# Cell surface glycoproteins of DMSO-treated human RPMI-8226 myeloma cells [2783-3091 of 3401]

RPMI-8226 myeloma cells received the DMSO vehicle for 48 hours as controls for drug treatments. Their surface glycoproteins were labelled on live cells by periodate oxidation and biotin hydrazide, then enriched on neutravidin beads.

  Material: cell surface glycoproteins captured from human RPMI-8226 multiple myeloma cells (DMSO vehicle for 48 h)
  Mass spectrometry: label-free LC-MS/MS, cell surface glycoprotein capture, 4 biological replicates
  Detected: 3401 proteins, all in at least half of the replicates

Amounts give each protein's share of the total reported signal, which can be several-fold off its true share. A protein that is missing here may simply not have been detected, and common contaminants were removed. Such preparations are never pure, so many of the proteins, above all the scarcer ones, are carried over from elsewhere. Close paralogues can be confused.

Gene	Accession	Protein name	Abundance (ppm)	Detected in	Annotated in
PSME3	P61289	Proteasome activator complex subunit 3	8.9	4/4	nucleus and cytoplasm
MINDY1	Q8N5J2	Ubiquitin carboxyl-terminal hydrolase MINDY-1	8.9	2/4	
PMM2	O15305	Phosphomannomutase 2	8.9	2/4	cytoplasm
EXOSC9	Q06265	Exosome complex component RRP45	8.9	2/4	cytoplasm and nucleus
TSN	Q15631	Translin	8.9	3/4	cytoplasm and nucleus
NDUFAF4	Q9P032	NADH dehydrogenase [ubiquinone] 1 alpha subcomplex assembly factor 4	8.9	2/4	mitochondrion and membrane
UFC1	Q9Y3C8	Ubiquitin-fold modifier-conjugating enzyme 1	8.9	3/4	
BLM	P54132	RecQ-like DNA helicase BLM	8.9	2/4	nucleus
MGAT4B	Q9UQ53	Alpha-1,3-mannosyl-glycoprotein 4-beta-N-acetylglucosaminyltransferase B	8.9	3/4	Golgi
CYRIB	Q9NUQ9	CYFIP-related Rac1 interactor B	8.9	3/4	membrane and mitochondrion
CUL2	Q13617	Cullin-2	8.8	3/4	nucleus
TMEM201	Q5SNT2	Transmembrane protein 201	8.8	2/4	nucleus and cytoplasm
KIF21A	Q7Z4S6	Kinesin-like protein KIF21A	8.8	3/4	cytoplasm and cytoskeleton
RRAGD	Q9NQL2	Ras-related GTP-binding protein D	8.8	4/4	cytoplasm and nucleus
NAPA	P54920	Alpha-soluble NSF attachment protein	8.8	2/4	cell membrane
XPC	Q01831	DNA repair protein complementing XP-C cells	8.7	2/4	nucleus and chromosome
PCMTD2	Q9NV79	Protein-L-isoaspartate O-methyltransferase domain-containing protein 2	8.7	2/4	cytoplasm
CCDC28A	Q8IWP9	Coiled-coil domain-containing protein 28A	8.7	4/4	
NKTR	P30414	NK-tumor recognition protein	8.7	2/4	cell membrane
SETD2	Q9BYW2	Histone-lysine N-methyltransferase SETD2	8.7	3/4	nucleus and chromosome
LEO1	Q8WVC0	RNA polymerase-associated protein LEO1	8.7	2/4	nucleus
PRRC2C	Q9Y520	Protein PRRC2C	8.7	2/4	cytoplasm and stress granule
MANEA	Q5SRI9	Glycoprotein endo-alpha-1,2-mannosidase	8.7	3/4	Golgi
ZMYM2	Q9UBW7	Zinc finger MYM-type protein 2	8.7	4/4	nucleus
ECHDC1	Q9NTX5	Ethylmalonyl-CoA decarboxylase	8.7	3/4	cytoplasm and cytosol
ALDH3A2	P51648	Aldehyde dehydrogenase family 3 member A2	8.6	4/4	microsome membrane and endoplasmic reticulum
DHRS4	Q9BTZ2	Dehydrogenase/reductase SDR family member 4	8.6	2/4	peroxisome and nucleus
TOR3A	Q9H497	Torsin-3A	8.6	3/4	cytoplasm and endoplasmic reticulum
FOXK1	P85037	Forkhead box protein K1	8.6	2/4	nucleus and cytoplasm
SH2D3C	Q8N5H7	SH2 domain-containing protein 3C	8.6	3/4	cytoplasm and cell membrane
COPS6	Q7L5N1	COP9 signalosome complex subunit 6	8.6	2/4	nucleus and cytoplasm
ACAA1	P09110	3-ketoacyl-CoA thiolase, peroxisomal	8.6	2/4	peroxisome
BAZ1A	Q9NRL2	Bromodomain adjacent to zinc finger domain protein 1A	8.6	2/4	nucleus
MBD4	O95243	Methyl-CpG-binding domain protein 4	8.6	3/4	nucleus
GTPBP10	A4D1E9	GTP-binding protein 10	8.6	2/4	nucleus and nucleolus
RNF113A	O15541	E3 ubiquitin-protein ligase RNF113A	8.5	2/4	nucleus
PRPF39	Q86UA1	Pre-mRNA-processing factor 39	8.5	4/4	nucleus
GMPPB	Q9Y5P6	Mannose-1-phosphate guanylyltransferase catalytic subunit beta	8.5	3/4	cytoplasm
NUP35	Q8NFH5	Nucleoporin NUP35	8.5	4/4	nucleus and nuclear pore complex
CD40	P25942	Tumor necrosis factor receptor superfamily member 5	8.5	2/4	cell membrane and secreted
DHCR24	Q15392	Delta(24)-sterol reductase	8.5	2/4	endoplasmic reticulum and Golgi
GET4	Q7L5D6	Golgi to ER traffic protein 4 homolog	8.5	4/4	cytoplasm and cytosol
CCM2	Q9BSQ5	Cerebral cavernous malformations 2 protein	8.5	2/4	cytoplasm
RASA3	Q14644	Ras GTPase-activating protein 3	8.5	3/4	cell membrane
ACO1	P21399	Cytoplasmic aconitate hydratase	8.5	3/4	cytoplasm and cytosol
RINT1	Q6NUQ1	RAD50-interacting protein 1	8.4	2/4	cytoplasm and endoplasmic reticulum
EYA3	Q99504	Protein phosphatase EYA3	8.4	2/4	cytoplasm and nucleus
LASP1	Q14847	LIM and SH3 domain protein 1	8.4	2/4	cytoplasm and cell cortex
INF2	Q27J81	Inverted formin-2	8.4	4/4	cytoplasm and perinuclear region
GAK	O14976	Cyclin-G-associated kinase	8.3	3/4	cytoplasm and perinuclear region
KDM3A	Q9Y4C1	Lysine-specific demethylase 3A	8.3	4/4	cytoplasm and nucleus
IL12RB1	P42701	Interleukin-12 receptor subunit beta-1	8.3	4/4	membrane
CLIC2	O15247	Chloride intracellular channel protein 2	8.3	2/4	cytoplasm and membrane
LPCAT2	Q7L5N7	Lysophosphatidylcholine acyltransferase 2	8.3	2/4	endoplasmic reticulum and Golgi
IMPDH1	P20839	Inosine-5'-monophosphate dehydrogenase 1	8.2	2/4	cytoplasm and nucleus
PCF11	O94913	Pre-mRNA cleavage complex 2 protein Pcf11	8.2	2/4	nucleus
FRG1	Q14331	Protein FRG1	8.2	2/4	nucleus and cajal body
MAT2B	Q9NZL9	Methionine adenosyltransferase 2 subunit beta	8.2	4/4	
LRWD1	Q9UFC0	Leucine-rich repeat and WD repeat-containing protein 1	8.2	3/4	nucleus and chromosome
B4GALT7	Q9UBV7	Beta-1,4-galactosyltransferase 7	8.2	4/4	Golgi
UBE2J1	Q9Y385	Ubiquitin-conjugating enzyme E2 J1	8.2	4/4	endoplasmic reticulum
METTL15	A6NJ78	12S rRNA N(4)-cytidine methyltransferase METTL15	8.1	4/4	mitochondrion
HOOK1	Q9UJC3	Protein Hook homolog 1	8.1	3/4	cytoplasm and cytoskeleton
POLR3B	Q9NW08	DNA-directed RNA polymerase III subunit RPC2	8.1	3/4	nucleus and cytoplasm
HINT2	Q9BX68	Adenosine 5'-monophosphoramidase HINT2	8.1	2/4	mitochondrion
MPHOSPH8	Q99549	M-phase phosphoprotein 8	8.1	3/4	nucleus and chromosome
ITGA2	P17301	Integrin alpha-2	8.1	3/4	membrane
ASCC2	Q9H1I8	Activating signal cointegrator 1 complex subunit 2	8.1	3/4	nucleus
NDUFAF7	Q7L592	Protein arginine methyltransferase NDUFAF7, mitochondrial	8.1	2/4	mitochondrion
ICMT	O60725	Protein-S-isoprenylcysteine O-methyltransferase	8.1	2/4	endoplasmic reticulum
PHC3	Q8NDX5	Polyhomeotic-like protein 3	8	2/4	nucleus
STK4	Q13043	Serine/threonine-protein kinase 4	8	4/4	cytoplasm and nucleus
CEPT1	Q9Y6K0	Choline/ethanolaminephosphotransferase 1	8	2/4	endoplasmic reticulum and nucleus
UBXN7	O94888	UBX domain-containing protein 7	8	3/4	nucleus
NRXN1	Q9ULB1	Neurexin-1	8	2/4	presynaptic cell membrane
TSPAN3	O60637	Tetraspanin-3	8	2/4	membrane
NRBP1	Q9UHY1	Nuclear receptor-binding protein	8	3/4	cytoplasm and cell cortex
RPAP1	Q9BWH6	RNA polymerase II-associated protein 1	8	3/4	nucleus
PSAP	P07602	Prosaposin	7.9	2/4	lysosome and secreted
GOLGA2	Q08379	Golgin subfamily A member 2	7.9	4/4	Golgi and endoplasmic reticulum
EIF5	P55010	Eukaryotic translation initiation factor 5	7.9	3/4	cytoplasm
HEATR3	Q7Z4Q2	HEAT repeat-containing protein 3	7.9	2/4	
HERC2	O95714	E3 ubiquitin-protein ligase HERC2	7.9	3/4	cytoplasm and cytoskeleton
CHD7	Q9P2D1	Chromodomain-helicase-DNA-binding protein 7	7.9	2/4	nucleus and nucleolus
PRRT3	Q5FWE3	Proline-rich transmembrane protein 3	7.9	4/4	membrane
MRPL48	Q96GC5	Large ribosomal subunit protein mL48	7.9	2/4	mitochondrion
COQ7	Q99807	NADPH-dependent 3-demethoxyubiquinone 3-hydroxylase, mitochondrial	7.9	2/4	mitochondrion and nucleus
CIAO2A	Q9H5X1	Cytosolic iron-sulfur assembly component 2A	7.8	2/4	cytoplasm
ANKRD28	O15084	Serine/threonine-protein phosphatase 6 regulatory ankyrin repeat subunit A	7.8	2/4	nucleus and nucleoplasm
HGS	O14964	Hepatocyte growth factor-regulated tyrosine kinase substrate	7.8	3/4	cytoplasm and early endosome membrane
H1-10	Q92522	Histone H1.10	7.8	3/4	nucleus and chromosome
KIF2C	Q99661	Kinesin-like protein KIF2C	7.7	3/4	cytoplasm and cytoskeleton
AARSD1	Q9BTE6	Alanyl-tRNA editing protein Aarsd1	7.7	2/4	cytoplasm
SPOUT1	Q5T280	28S rRNA (uridine-N(3))-methyltransferase	7.7	2/4	cytoplasm and cytoskeleton
CANT1	Q8WVQ1	Soluble calcium-activated nucleotidase 1	7.7	2/4	endoplasmic reticulum and Golgi
RREB1	Q92766	Ras-responsive element-binding protein 1	7.7	4/4	nucleus
APOBEC3B	Q9UH17	DNA dC->dU-editing enzyme APOBEC-3B	7.7	2/4	nucleus
TRA2A	Q13595	Transformer-2 protein homolog alpha	7.7	2/4	nucleus
KPNA3	O00505	Importin subunit alpha-4	7.6	2/4	cytoplasm and nucleus
MINK1	Q8N4C8	Misshapen-like kinase 1	7.6	3/4	cytoplasm and postsynaptic density
RRP15	Q9Y3B9	RRP15-like protein	7.6	2/4	
MPHOSPH10	O00566	U3 small nucleolar ribonucleoprotein protein MPP10	7.6	2/4	nucleus and nucleolus
TRAPPC8	Q9Y2L5	Trafficking protein particle complex subunit 8	7.6	2/4	Golgi
MAN2B1	O00754	Lysosomal alpha-mannosidase	7.5	4/4	lysosome
ANXA1	P04083	Annexin A1	7.5	2/4	nucleus and cytoplasm
ST6GALNAC4	Q9H4F1	Alpha-N-acetyl-neuraminyl-2,3-beta-galactosyl-1,3-N-acetyl-galactosaminide alpha-2,6-sialyltransferase	7.5	4/4	Golgi
ZKSCAN1	P17029	Zinc finger protein with KRAB and SCAN domains 1	7.5	3/4	nucleus
HECTD3	Q5T447	E3 ubiquitin-protein ligase HECTD3	7.5	4/4	cytoplasm and perinuclear region
NUBP2	Q9Y5Y2	Cytosolic Fe-S cluster assembly factor NUBP2	7.5	2/4	nucleus and cytoplasm
FARP2	O94887	FERM, ARHGEF and pleckstrin domain-containing protein 2	7.4	3/4	
CXCL16	Q9H2A7	C-X-C motif chemokine 16	7.4	2/4	cell membrane and secreted
TMEM131	Q92545	Transmembrane protein 131	7.4	3/4	membrane
RIOK2	Q9BVS4	Serine/threonine-protein kinase RIO2	7.4	2/4	cytoplasm
LRRC26	Q2I0M4	Leucine-rich repeat-containing protein 26	7.4	4/4	cell membrane and cytoplasm
ENDOD1	O94919	Endonuclease domain-containing 1 protein	7.4	2/4	secreted
FAM111B	Q6SJ93	Serine protease FAM111B	7.3	2/4	
ZMYM4	Q5VZL5	Zinc finger MYM-type protein 4	7.3	2/4	
CLASP1	Q7Z460	CLIP-associating protein 1	7.3	3/4	cytoplasm and cytoskeleton
PSME4	Q14997	Proteasome activator complex subunit 4	7.3	4/4	cytoplasm and cytosol
FUNDC2	Q9BWH2	FUN14 domain-containing protein 2	7.3	3/4	mitochondrion and nucleus
EIF3M	Q7L2H7	Eukaryotic translation initiation factor 3 subunit M	7.3	2/4	cytoplasm
CHSY1	Q86X52	Chondroitin sulfate synthase 1	7.2	2/4	Golgi and secreted
PSD4	Q8NDX1	PH and SEC7 domain-containing protein 4	7.2	2/4	cell membrane and cell projection
ATPAF1	Q5TC12	ATP synthase mitochondrial F1 complex assembly factor 1	7.2	2/4	mitochondrion
SORD	Q00796	Sorbitol dehydrogenase	7.2	3/4	mitochondrion and cell projection
CD320	Q9NPF0	CD320 antigen	7.2	2/4	cell membrane
TACO1	Q9BSH4	Translational activator of cytochrome c oxidase 1	7.2	2/4	mitochondrion
TMEM63C	Q9P1W3	Osmosensitive cation channel TMEM63C	7.2	3/4	endoplasmic reticulum and cell membrane
ACSM3	Q53FZ2	Acyl-coenzyme A synthetase ACSM3, mitochondrial	7.1	2/4	mitochondrion
TMLHE	Q9NVH6	Trimethyllysine dioxygenase, mitochondrial	7.1	2/4	mitochondrion
MRPS23	Q9Y3D9	Small ribosomal subunit protein mS23	7.1	2/4	mitochondrion
ZPR1	O75312	Zinc finger protein ZPR1	7.1	4/4	nucleus and nucleolus
CD151	P48509	CD151 antigen	7.1	2/4	cell membrane
TAOK1	Q7L7X3	Serine/threonine-protein kinase TAO1	7	2/4	cytoplasm
BMI1	P35226	Polycomb complex protein BMI-1	7	2/4	nucleus and cytoplasm
DNAJC1	Q96KC8	DnaJ homolog subfamily C member 1	7	2/4	endoplasmic reticulum and nucleus
RMND1	Q9NWS8	Required for meiotic nuclear division protein 1 homolog	7	3/4	mitochondrion
PDE12	Q6L8Q7	2',5'-phosphodiesterase 12	7	3/4	mitochondrion
CIAO1	O76071	Probable cytosolic iron-sulfur protein assembly protein CIAO1	7	3/4	cytoplasm
NAP1L1	P55209	Nucleosome assembly protein 1-like 1	7	3/4	nucleus and melanosome
TIAL1	Q01085	Nucleolysin TIAR	6.9	3/4	nucleus and cytoplasm
RANBP9	Q96S59	Ran-binding protein 9	6.9	2/4	cytoplasm and nucleus
MED12	Q93074	Mediator of RNA polymerase II transcription subunit 12	6.9	4/4	nucleus
MED25	Q71SY5	Mediator of RNA polymerase II transcription subunit 25	6.9	3/4	nucleus
NDUFA8	P51970	NADH dehydrogenase [ubiquinone] 1 alpha subcomplex subunit 8	6.9	2/4	mitochondrion
OCIAD1	Q9NX40	OCIA domain-containing protein 1	6.9	2/4	endosome
SIDT2	Q8NBJ9	SID1 transmembrane family member 2	6.9	2/4	lysosome and cell membrane
ELL	P55199	RNA polymerase II elongation factor ELL	6.9	2/4	nucleus and cajal body
DCTPP1	Q9H773	dCTP pyrophosphatase 1	6.9	4/4	mitochondrion and nucleus
DSTN	P60981	Destrin	6.9	2/4	
MGST3	O14880	Glutathione S-transferase 3, mitochondrial	6.8	2/4	mitochondrion
GYG1	P46976	Glycogenin-1	6.8	4/4	cytoplasm and nucleus
UCKL1	Q9NWZ5	Uridine-cytidine kinase-like 1	6.8	3/4	cytoplasm and nucleus
ARIH1	Q9Y4X5	E3 ubiquitin-protein ligase ARIH1	6.8	2/4	cytoplasm and nucleus
INTS13	Q9NVM9	Integrator complex subunit 13	6.8	2/4	nucleus and cytoplasm
HPS6	Q86YV9	BLOC-2 complex member HPS6	6.8	4/4	microsome membrane and cytoplasm
KDM5B	Q9UGL1	Lysine-specific demethylase 5B	6.7	3/4	nucleus
TCF12	Q99081	Transcription factor 12	6.7	3/4	nucleus
YIPF4	Q9BSR8	Protein YIPF4	6.7	2/4	Golgi
PNKP	Q96T60	Bifunctional polynucleotide phosphatase/kinase	6.7	2/4	nucleus and chromosome
SNX1	Q13596	Sorting nexin-1	6.7	4/4	endosome membrane and Golgi
ZCCHC17	Q9NP64	Zinc finger CCHC domain-containing protein 17	6.7	2/4	nucleus and nucleolus
PTRH1	Q86Y79	Peptidyl-tRNA hydrolase	6.7	2/4	
SLC25A26	Q70HW3	Mitochondrial S-adenosylmethionine carrier protein	6.7	2/4	mitochondrion
PIK3CG	P48736	Phosphatidylinositol 4,5-bisphosphate 3-kinase catalytic subunit gamma isoform	6.6	2/4	cytoplasm and cell membrane
NT5E	P21589	5'-nucleotidase	6.6	3/4	cell membrane
DDX50	Q9BQ39	ATP-dependent RNA helicase DDX50	6.6	2/4	nucleus and nucleolus
ADCY9	O60503	Adenylate cyclase type 9	6.6	4/4	cell membrane
MPI	P34949	Mannose-6-phosphate isomerase	6.6	4/4	cytoplasm
RHBDD2	Q6NTF9	Rhomboid domain-containing protein 2	6.6	2/4	Golgi
DBNL	Q9UJU6	Drebrin-like protein	6.6	2/4	cytoplasm and cytoskeleton
GATB	O75879	Glutamyl-tRNA(Gln) amidotransferase subunit B, mitochondrial	6.6	4/4	mitochondrion
TENT4B	Q8NDF8	Terminal nucleotidyltransferase 4B	6.6	3/4	nucleus and nucleolus
TTF1	Q15361	Transcription termination factor 1	6.5	2/4	nucleus and nucleolus
GRSF1	Q12849	G-rich sequence factor 1	6.5	2/4	mitochondrion and cytoplasm
JSRP1	Q96MG2	Junctional sarcoplasmic reticulum protein 1	6.5	2/4	sarcoplasmic reticulum membrane and endoplasmic reticulum
PTGR3	Q8N4Q0	Prostaglandin reductase 3	6.4	2/4	peroxisome
FAHD1	Q6P587	Oxaloacetate tautomerase FAHD1, mitochondrial	6.4	2/4	mitochondrion and cytoplasm
MRPS21	P82921	Small ribosomal subunit protein bS21m	6.4	3/4	mitochondrion
ETHE1	O95571	Persulfide dioxygenase ETHE1, mitochondrial	6.4	3/4	cytoplasm and nucleus
MRPS12	O15235	Small ribosomal subunit protein uS12m	6.4	2/4	mitochondrion
WDR26	Q9H7D7	WD repeat-containing protein 26	6.4	2/4	cytoplasm and nucleus
ADH5	P11766	Alcohol dehydrogenase class-3	6.3	2/4	cytoplasm
OCLN	Q16625	Occludin	6.3	2/4	cell membrane and cell junction
ANAPC5	Q9UJX4	Anaphase-promoting complex subunit 5	6.3	2/4	nucleus and cytoplasm
FKBP4	Q02790	Peptidyl-prolyl cis-trans isomerase FKBP4	6.3	2/4	cytoplasm and cytosol
PRDM1	O75626	PR domain zinc finger protein 1	6.3	2/4	nucleus and cytoplasm
YIPF1	Q9Y548	Protein YIPF1	6.3	2/4	Golgi and late endosome membrane
GPAT4	Q86UL3	Glycerol-3-phosphate acyltransferase 4	6.3	4/4	endoplasmic reticulum
GHDC	Q8N2G8	GH3 domain-containing protein	6.3	3/4	endoplasmic reticulum and nucleus
STX7	O15400	Syntaxin-7	6.3	3/4	early endosome membrane
SEC24B	O95487	Protein transport protein Sec24B	6.2	2/4	cytoplasmic vesicle and copii-coated vesicle membrane
MCL1	Q07820	Induced myeloid leukemia cell differentiation protein Mcl-1	6.2	3/4	membrane and cytoplasm
BCAT2	O15382	Branched-chain-amino-acid aminotransferase, mitochondrial	6.2	2/4	mitochondrion
ZFPL1	O95159	Zinc finger protein-like 1	6.2	2/4	Golgi
C15orf39	Q6ZRI6	Uncharacterized protein C15orf39	6.2	2/4	
NARS2	Q96I59	Asparaginyl-tRNA synthetase	6.2	2/4	mitochondrion
UGDH	O60701	UDP-glucose 6-dehydrogenase	6.2	4/4	
RBFOX2/RBFOX1	O43251	RNA binding protein fox-1 homolog 2	6.2	2/4	nucleus and cytoplasm
MRPL46	Q9H2W6	Large ribosomal subunit protein mL46	6.2	2/4	mitochondrion
RABGAP1	Q9Y3P9	Rab GTPase-activating protein 1	6.1	3/4	cytoplasm and cytosol
INTS9	Q9NV88	Integrator complex subunit 9	6.1	2/4	nucleus and cytoplasm
COMTD1	Q86VU5	Catechol O-methyltransferase domain-containing protein 1	6.1	2/4	membrane
MRPL32	Q9BYC8	Large ribosomal subunit protein bL32m	6.1	2/4	mitochondrion
CHST12	Q9NRB3	Carbohydrate sulfotransferase 12	6.1	2/4	Golgi
PTBP3	O95758	Polypyrimidine tract-binding protein 3	6.1	2/4	
UBE2L6	O14933	Ubiquitin/ISG15-conjugating enzyme E2 L6	6.1	3/4	
HEXB	P07686	Beta-hexosaminidase subunit beta	6	4/4	lysosome and cytoplasmic vesicle
SLC30A6	Q6NXT4	Zinc transporter 6	6	2/4	Golgi
LYSMD3	Q7Z3D4	LysM and putative peptidoglycan-binding domain-containing protein 3	6	2/4	cell membrane and Golgi
CMPK1	P30085	UMP-CMP kinase	6	3/4	nucleus and cytoplasm
DMAC2	Q9NW81	Distal membrane-arm assembly complex protein 2	6	2/4	mitochondrion
TUBGCP6	Q96RT7	Gamma-tubulin complex component 6	6	3/4	cytoplasm and cytoskeleton
MGAT5	Q09328	Alpha-1,6-mannosylglycoprotein 6-beta-N-acetylglucosaminyltransferase A	5.9	2/4	Golgi and secreted
MRPL23	Q16540	Large ribosomal subunit protein uL23m	5.9	4/4	mitochondrion
MCEE	Q96PE7	Methylmalonyl-CoA epimerase, mitochondrial	5.9	2/4	mitochondrion
SCAF11	Q99590	Protein SCAF11	5.9	2/4	nucleus
CD2BP2	O95400	CD2 antigen cytoplasmic tail-binding protein 2	5.9	2/4	cytoplasm and nucleus
EPB41L2	O43491	Band 4.1-like protein 2	5.9	4/4	cytoplasm and cytoskeleton
PRPSAP2	O60256	Phosphoribosyl pyrophosphate synthase-associated protein 2	5.9	3/4	
CLNS1A	P54105	Methylosome subunit pICln	5.9	2/4	cytoplasm and cytosol
MYD88	Q99836	Myeloid differentiation primary response protein MyD88	5.9	4/4	cytoplasm and nucleus
AHCYL1	O43865	S-adenosylhomocysteine hydrolase-like protein 1	5.8	2/4	endoplasmic reticulum and cytoplasm
EZH2	Q15910	Histone-lysine N-methyltransferase EZH2	5.8	2/4	nucleus
VPS11	Q9H270	Vacuolar protein sorting-associated protein 11 homolog	5.8	2/4	endosome and late endosome membrane
SLC35A2	P78381	UDP-galactose translocator	5.8	2/4	endoplasmic reticulum and Golgi
JAGN1	Q8N5M9	Protein jagunal homolog 1	5.8	2/4	endoplasmic reticulum
ATPAF2	Q8N5M1	ATP synthase mitochondrial F1 complex assembly factor 2	5.8	2/4	mitochondrion
IL16	Q14005	Pro-interleukin-16	5.7	2/4	secreted and cytoplasm
CYP51A1	Q16850	Lanosterol 14-alpha demethylase	5.7	2/4	endoplasmic reticulum and microsome membrane
POM121	Q96HA1	Nuclear envelope pore membrane protein POM 121	5.7	2/4	nucleus and nuclear pore complex
DERL2	Q9GZP9	Derlin-2	5.7	2/4	endoplasmic reticulum
PPP1R12A	O14974	Protein phosphatase 1 regulatory subunit 12A	5.7	2/4	cytoplasm and cytoskeleton
ZNF184	Q99676	Zinc finger protein 184	5.7	2/4	nucleus
WAS	P42768	Actin nucleation-promoting factor WAS	5.7	2/4	cytoplasm and cytoskeleton
GPX1	P07203	Glutathione peroxidase 1	5.6	2/4	cytoplasm and mitochondrion
CHPF2	Q9P2E5	Chondroitin sulfate glucuronyltransferase	5.6	3/4	Golgi
YPEL5	P62699	Protein yippee-like 5	5.6	4/4	nucleus and cytoplasm
ISOC2	Q96AB3	Isochorismatase domain-containing protein 2	5.6	2/4	cytoplasm and nucleus
PSIP1	O75475	PC4 and SFRS1-interacting protein	5.6	2/4	nucleus
CUX1	Q13948	Protein CASP	5.6	2/4	Golgi
LAMB3	Q13751	Laminin subunit beta-3	5.5	3/4	secreted and extracellular space
TMEM192	Q8IY95	Transmembrane protein 192	5.5	2/4	lysosome and late endosome
APEH	P13798	Acylamino-acid-releasing enzyme	5.5	4/4	cytoplasm
NCOR1	O75376	Nuclear receptor corepressor 1	5.5	2/4	nucleus
CNOT6L	Q96LI5	CCR4-NOT transcription complex subunit 6-like	5.5	2/4	cytoplasm and nucleus
INCENP	Q9NQS7	Inner centromere protein	5.5	2/4	nucleus and chromosome
HBS1L	Q9Y450	HBS1-like protein	5.5	2/4	cytoplasm
GGT7	Q9UJ14	Glutathione hydrolase 7	5.5	2/4	membrane
BRD9	Q9H8M2	Bromodomain-containing protein 9	5.4	2/4	nucleus
ANTXR2	P58335	Anthrax toxin receptor 2	5.4	2/4	cell membrane and endoplasmic reticulum
SBF1	O95248	Myotubularin-related protein 5	5.4	2/4	cytoplasm and perinuclear region
KMT2A	Q03164	Histone-lysine N-methyltransferase 2A	5.4	2/4	nucleus
KGD4	P82909	Alpha-ketoglutarate dehydrogenase component 4	5.4	3/4	mitochondrion
MAPKAP1	Q9BPZ7	Target of rapamycin complex 2 subunit MAPKAP1	5.4	2/4	cell membrane and endoplasmic reticulum
GMIP	Q9P107	GEM-interacting protein	5.4	3/4	
HYAL2	Q12891	Hyaluronidase-2	5.3	2/4	cell membrane
CIP2A	Q8TCG1	Protein CIP2A	5.3	2/4	cytoplasm and chromosome
PSME1	Q06323	Proteasome activator complex subunit 1	5.3	2/4	
IER3IP1	Q9Y5U9	Immediate early response 3-interacting protein 1	5.3	2/4	endoplasmic reticulum
MICA	Q29983	MHC class I polypeptide-related sequence A	5.3	2/4	cell membrane and cytoplasm
ARFGAP2	Q8N6H7	ADP-ribosylation factor GTPase-activating protein 2	5.3	2/4	cytoplasm and Golgi
LIN7C/LIN7A	Q9NUP9	Protein lin-7 homolog C	5.3	2/4	cell membrane and basolateral cell membrane
TWF2	Q6IBS0	Twinfilin-2	5.3	2/4	cytoplasm and cytoskeleton
DCPS	Q96C86	m7GpppX diphosphatase	5.3	3/4	cytoplasm and nucleus
MFN1	Q8IWA4	Mitofusin-1	5.3	2/4	mitochondrion and cytoplasm
LRRC41	Q15345	Leucine-rich repeat-containing protein 41	5.2	3/4	
ZFP91	Q96JP5	E3 ubiquitin-protein ligase ZFP91	5.2	2/4	nucleus
ANKHD1	Q8IWZ3	Ankyrin repeat and KH domain-containing protein 1	5.2	2/4	cytoplasm
SEPTIN6	Q14141	Septin-6	5.2	2/4	cytoplasm and cytoskeleton
SOAT1	P35610	Sterol O-acyltransferase 1	5.2	2/4	endoplasmic reticulum
CISD3	P0C7P0	CDGSH iron-sulfur domain-containing protein 3, mitochondrial	5.2	2/4	mitochondrion
SSB	P05455	Lupus La protein	5.1	2/4	nucleus
PHF14	O94880	PHD finger protein 14	5.1	2/4	nucleus and chromosome
PSMB6	P28072	Proteasome subunit beta type-6	5.1	2/4	cytoplasm and nucleus
ADI1	Q9BV57	Acireductone dioxygenase	5.1	2/4	cytoplasm and nucleus
FMR1	Q06787	Fragile X messenger ribonucleoprotein 1	5.1	2/4	cytoplasm and cytoplasmic ribonucleoprotein granule
TSR1	Q2NL82	Pre-rRNA-processing protein TSR1 homolog	5.1	2/4	nucleus and nucleolus
KRIT1	O00522	Krev interaction trapped protein 1	5.1	2/4	cytoplasm and cytoskeleton
S1PR2	O95136	Sphingosine 1-phosphate receptor 2	5.1	3/4	cell membrane
POLR3E	Q9NVU0	DNA-directed RNA polymerase III subunit RPC5	5.1	2/4	nucleus
ATXN2	Q99700	Ataxin-2	5.1	2/4	cytoplasm
PSMB1	P20618	Proteasome subunit beta type-1	5.1	2/4	cytoplasm and nucleus
TAF6	P49848	Transcription initiation factor TFIID subunit 6	5	3/4	nucleus
SYNRG	Q9UMZ2	Synergin gamma	5	2/4	cytoplasm and Golgi
KDELR1	P24390	ER lumen protein-retaining receptor 1	5	2/4	Golgi and cytoplasmic vesicle
POLR3D	P05423	DNA-directed RNA polymerase III subunit RPC4	5	3/4	nucleus
STK11IP	Q8N1F8	Serine/threonine-protein kinase 11-interacting protein	5	2/4	cytoplasm
CTCF	P49711	Transcriptional repressor CTCF	5	2/4	nucleus and nucleoplasm
MAP2K7	O14733	Dual specificity mitogen-activated protein kinase kinase 7	5	2/4	nucleus and cytoplasm
SNAP23	O00161	Synaptosomal-associated protein 23	5	2/4	cell membrane and synapse
GAA	P10253	Lysosomal alpha-glucosidase	5	2/4	lysosome
MRPL35	Q9NZE8	Large ribosomal subunit protein bL35m	5	2/4	mitochondrion
NRM	Q8IXM6	Nurim	5	2/4	nucleus
RCSD1	Q6JBY9	CapZ-interacting protein	5	4/4	
MORC3	Q14149	MORC family CW-type zinc finger protein 3	5	3/4	nucleus and nucleoplasm
CHPF	Q8IZ52	Chondroitin sulfate synthase 2	5	2/4	Golgi and cytoplasm
BPHL	Q86WA6	Serine hydrolase BPHL	5	2/4	mitochondrion
TGFBR1	P36897	TGF-beta receptor type-1	5	2/4	cell membrane and cell junction
UXS1	Q8NBZ7	UDP-glucuronic acid decarboxylase 1	5	2/4	Golgi
CSTF2	P33240	Cleavage stimulation factor subunit 2	5	2/4	nucleus
FADS3	Q9Y5Q0	Fatty acid desaturase 3	4.9	2/4	endoplasmic reticulum
CAPNS1	P04632	Calpain small subunit 1	4.9	2/4	cytoplasm and cell membrane
PDXP	Q96GD0	Chronophin	4.9	2/4	cytoplasm and cytosol
SAFB2	Q14151	Scaffold attachment factor B2	4.9	3/4	cytoplasm and nucleus
TMEM259	Q4ZIN3	Membralin	4.9	3/4	endoplasmic reticulum
TM7SF3	Q9NS93	Transmembrane 7 superfamily member 3	4.9	2/4	cell membrane
SH2B2	O14492	SH2B adapter protein 2	4.9	2/4	cytoplasm and cell membrane
STX5	Q13190	Syntaxin-5	4.9	2/4	endoplasmic reticulum and Golgi